== Tb927.11.1700 – hypothetical protein, conserved, Trypanosoma brucei ==

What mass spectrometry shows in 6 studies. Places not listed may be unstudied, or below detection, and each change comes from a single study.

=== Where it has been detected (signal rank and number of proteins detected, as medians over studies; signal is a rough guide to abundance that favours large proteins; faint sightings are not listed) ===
- bloodstream form [no. 1100 of 3900 (1 study)]
- cultured cells [no. 1700 of 3700 (4 studies, 660 to 2600)]

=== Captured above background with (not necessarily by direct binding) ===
- anti-GFP pull-downs from procyclic-form Trypanosoma brucei brucei cells | eYFP-MVP1 pull-down vs untagged parental control, Brij-36 low salt | 2-fold (n=3)